== Homo sapiens F-box DNA helicase 1 (FBH1) ==

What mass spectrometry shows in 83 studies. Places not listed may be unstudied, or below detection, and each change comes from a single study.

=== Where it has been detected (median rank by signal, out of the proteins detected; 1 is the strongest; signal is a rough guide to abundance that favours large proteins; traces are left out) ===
- microglia | rank 2100 of 7200 (1 study)
- HFE145 cells | rank 1600 of 2400 (1 study)
- mesangial cells | rank 2900 of 6800 (1 study)
- K562 cells | rank 2800 of 6400 (4 studies, 1500 to 3200)
- fibroblasts (Homo sapiens with Human betaherpesvirus 5) | rank 3100 of 6900 (1 study)
- bone marrow mesenchymal stromal cells | rank 3100 of 5800 (1 study)
- NCI-H929 cells | rank 3800 of 8500 (1 study)
- MM.1S cells | rank 3800 of 8300 (1 study)
- Huh7 cells | rank 4400 of 11000 (1 study)
- VL-17A cells | rank 3500 of 6100 (1 study)
- renal proximal tubular epithelial cells (Homo sapiens with BK polyomavirus) | rank 4000 of 7500 (1 study)
- renal proximal tubular epithelial cells | rank 4100 of 7500 (1 study)
- MAST109 cells | rank 4400 of 8700 (1 study)
- HCT116 cells | rank 4600 of 9000 (3 studies, 4400 to 5100)
- Mast97 cells | rank 4600 of 8700 (1 study)
- 1321N1 cells | rank 5200 of 11000 (1 study)
- D283 Med cells | rank 5000 of 9600 (1 study)
- fibroblasts | rank 4300 of 6800 (1 study)
- U2OS cells | rank 4700 of 8000 (4 studies, 3900 to 6700)
- KCNR cells | rank 4900 of 8700 (1 study)
- cultured cancer cells | rank 4800 of 8300 (1 study)
- LNCaP cells | rank 4600 of 7600 (2 studies, 3800 to 5400)
- MIA PaCa-2 cells | rank 4400 of 7000 (1 study)
- A549-ACE2 cells | rank 4200 of 6300 (1 study)
- MDA-MB-468 cells | rank 5600 of 11000 (1 study)
- urothelial cells (Homo sapiens with BK polyomavirus) | rank 4700 of 7500 (1 study)
- mesenchymal stem cells | rank 4300 of 6300 (1 study)
- Ramos cells | rank 4500 of 6800 (1 study)
- HEK293 Flp-In cells | rank 5100 of 8400 (1 study)
- urothelial cells | rank 4800 of 7500 (1 study)
- MCF7 cells | rank 5100 of 8300 (3 studies, 4800 to 5500)
- HEK293T cells | rank 5100 of 8300 (4 studies, 3300 to 6300)
- PANC-1 cells | rank 5200 of 8400 (1 study)
- aortic endothelial cells | rank 5300 of 8600 (1 study)
- SH-SY5Y cells | rank 5400 of 9000 (2 studies, 4800 to 6100)
- HUVEC | rank 5300 of 8500 (1 study)
- prostate cancer cells | rank 5700 of 9600 (1 study)
- LPS141 cells | rank 5300 of 8200 (1 study)
- HT-1080 cells | rank 5500 of 8900 (1 study)
- cancer cell lines | rank 5000 of 7300 (1 study)
- OCI-Ly1 cells | rank 5200 of 7900 (1 study)
- ovarian tumor | rank 5000 of 7300 (1 study)
- JJN-3 cells | rank 5400 of 8400 (1 study)
- BLM cells | rank 5200 of 7700 (1 study)
- HEK293 cells | rank 5900 of 9800 (2 studies, 5700 to 6000)
- A375 cells | rank 5700 of 9000 (1 study)
- OPM-2 cells | rank 5400 of 8100 (1 study)
- LS180 cells | rank 6200 of 11000 (1 study)
- IMR-90 cells | rank 5600 of 8800 (1 study)
- cardiac endothelial cells | rank 5600 of 8400 (1 study)
- HMC3 cells | rank 5500 of 8200 (1 study)
- SK-MEL-2 cells | rank 5500 of 8000 (1 study)
- A431 cells | rank 5500 of 7900 (1 study)
- NCI-H660 cells | rank 6000 of 9500 (1 study)
- lung endothelial cells | rank 5800 of 8500 (1 study)
- kidney endothelial cells | rank 5900 of 8500 (1 study)
- MDA-MB-231 cells | rank 6200 of 9400 (3 studies, 4500 to 6200)
- brain endothelial cells | rank 5900 of 8500 (1 study)
- PC-3 cells | rank 6200 of 9000 (1 study)
- head and neck squamous cell carcinoma tumor | rank 6300 of 9200 (1 study)

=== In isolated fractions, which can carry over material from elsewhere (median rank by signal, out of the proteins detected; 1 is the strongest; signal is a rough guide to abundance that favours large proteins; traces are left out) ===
- breast fibroblasts, extracellular vesicles | rank 260 of 1100 (1 study)

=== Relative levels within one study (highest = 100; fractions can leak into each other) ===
- MDA-MB-157 cells 100, HCC38 cells 89, T47D cells 62, HCC1143 cells 59, down to BT-20 cells 40

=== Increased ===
- orthochromatic stage vs polychromatophilic stage — FACS-sorted erythroid cells from in vitro differentiation of human CD34+ hematopoietic stem and progenitor cells — 1.6x (n=4)
- MLN4924 (2 µM, 24 h) vs DMSO — human HEK293T cells — 2.8x (n=3)
- chronic heat stress 39 °C for 1 day vs 37 °C, wild type — human HEK293T cells — 2.4x (n=3)
- chronic heat stress 39 °C for 4 days vs 37 °C, wild type — human HEK293T cells — 1.9x (n=3)
- day 2 vs day 0 of neuronal differentiation — H9 human embryonic stem cells differentiating into induced neurons by NGN2 induction — 1.3x (n=2)
- day 4 vs day 0 of neuronal differentiation — H9 human embryonic stem cells differentiating into induced neurons by NGN2 induction — 1.4x (n=2)
- day 6 vs day 0 of neuronal differentiation — H9 human embryonic stem cells differentiating into induced neurons by NGN2 induction — 1.5x (n=2)
- day 8 vs day 0 of neuronal differentiation — H9 human embryonic stem cells differentiating into induced neurons by NGN2 induction — 1.6x (n=2); this study has 2 more such comparisons
- day 60 vs day 5 of maturation, cTnC D65A mutant — human iPSC-derived cardiomyocytes — 3.6x (n=3)
- long-term estrogen-deprived (LTED) vs parental, both serum-starved and unstimulated — human MCF7 breast cancer cells — 1.6x (n=3)
- long-term estrogen-deprived (LTED) cells in their own estrogen-free medium vs parental cells in normal medium — human MCF7 breast cancer cells — 1.7x (n=3)
- long-term estrogen deprivation vs parental regular medium — human MCF7 breast cancer cells — 2.1x (n=3)
- enlarged cells vs contact-inhibited cells, both in palbociclib for 6 days — human RPE1 cells arrested in G1 with palbociclib — 1.4x (n=3)

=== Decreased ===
- SARS-CoV-2 infection (24 h) vs uninfected — human A549-ACE2 cells — 1.3x (n=2)
- EBV infection (4 days) vs uninfected — primary B cells isolated from human peripheral blood and cultured — 1.5x (n=3)
- EBV infection (7 days) vs uninfected — primary B cells isolated from human peripheral blood and cultured — 1.4x (n=3)
- Sendai virus (6 h) vs uninfected — human fibroblast cells — 1.3x (n=2)
- Sendai virus (8 h) vs uninfected — human fibroblast cells — 1.3x (n=2)
- CB039 (24 h) vs DMSO — human HCT-116 colon cancer cells — 1.9x (n=4)
- auxin-induced UPF1 depletion (24 h) vs DMSO — human HCT116 cells with auxin-inducible degron-tagged UPF1 — 1.6x (n=4)
- hypoxia (1% O2, 1 week) vs normoxia (21% O2) — human HEK293 wild-type cells — quantified only in Normoxia (n=3)
- doxycycline-induced SPG7 E409Q vs uninduced (DMSO) — human HEK cells with inducible His-tagged SPG7 — 1.8x (n=5)
- miR-34a vs negative control siRNA — human HEK293T cells — 1.4x (n=5)
- abasic-modified miR-34a vs negative control siRNA — human HEK293T cells — 1.4x (n=5)
- vaccinia virus 18 h vs 18 h mock — human HFFF-TERT fibroblasts — 1.9x (n=3)
- MERS-CoV infection (24 h) vs mock — human Huh7 hepatoma cells — 1.7x (n=3)
- DMAG-17 (3 days) vs untreated — proliferative early-passage human IMR90 lung fibroblasts — 3.2x (n=3)
- Ngn2-induced neurons (18 days) vs hiPSCs — human hiPSC-derived Ngn2-induced neurons vs human hiPSCs — 3.3x (n=2)
- iPSC 201B7 vs parental dermal fibroblasts — human induced pluripotent stem cells 201B7 vs human dermal fibroblasts HDF1388 in culture — 1.7x (n=3)
- day 11 of differentiation vs day 0 iPSCs — human Ff-I01 iPSCs differentiated into hepatocyte-like cells in 2D culture — 2.2x (n=3)
- day 13 of differentiation vs day 0 iPSCs — human Ff-I01 iPSCs differentiated into hepatocyte-like cells in 2D culture — 2x (n=3)
- chronic BRAF-inhibitor resistant vs parental, both DMSO-treated — human K029A melanoma cells — 1.4x (n=3)
- compound T (48 h) vs DMSO — human LNCaP cells — 2.2x (n=3)
- E14 (1 µM, 18 h) vs DMSO — human MM.1S multiple myeloma cells — 3.2x (n=4)
- IFN-γ (48 h) vs no IFN-γ, both with PTP4A1 siRNA — human NCI-H1944 lung adenocarcinoma cells — 1.5x (n=3)
- day 18 vs day 0 of neuronal induction, 2D culture — human ReNcell neural stem cells differentiated into neurons — 3.1x (n=2)
- rosiglitazone vs DMSO (8 days) — in vitro differentiated human SGBS adipocytes — 2x (n=3)
- hypoxia vs normoxia, both at pH 6.4 — human SW1222 colorectal cancer cells — 1.8x (n=3)

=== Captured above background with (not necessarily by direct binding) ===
- His6-Max pull-down vs His6-GFP control pull-down — His6-tagged bait pull-downs on m-IMAC columns from human MCF-7 cell lysate — 3.7x (n=3, technical repeats)

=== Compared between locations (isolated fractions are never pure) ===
- cultured fibroblasts vs cultured keratinocytes — Homo sapiens — 23x lower (n=5)
- fibroblast-like synoviocytes vs mesenchymal stromal cells — Homo sapiens — 2.4x lower (n=5)

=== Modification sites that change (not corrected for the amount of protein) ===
- S124 phosphorylation (Q8NFZ0): 30 min anti-IgM stimulation vs unstimulated, both with DMSO solvent — human BL-2 Burkitt lymphoma cells — 1.9x higher (n=2)
- S124 phosphorylation (Q8NFZ0): 10% serum (10 min) vs untreated — human HaCaT cells — 1.5x higher (n=4)
- S124 phosphorylation (Q8NFZ0): MRTX1257 (24 h) vs DMSO — human MIA PaCa-2 pancreatic cancer cells — 1.4x lower (n=4)
- S124 phosphorylation (Q8NFZ0): DYRK1B-SFB overexpression (doxycycline, 36 h) vs DYRK1B control line — human RPE1 epithelial cells — 1.4x higher (n=2)
- S126 phosphorylation (Q8NFZ0): 10% serum (10 min) vs untreated — human BT-474 cells — 2.1x higher (n=4)
- S131 phosphorylation (Q8NFZ0): 30 min anti-IgM stimulation vs unstimulated, both with DMSO solvent — human BL-2 Burkitt lymphoma cells — 2.9x higher (n=2)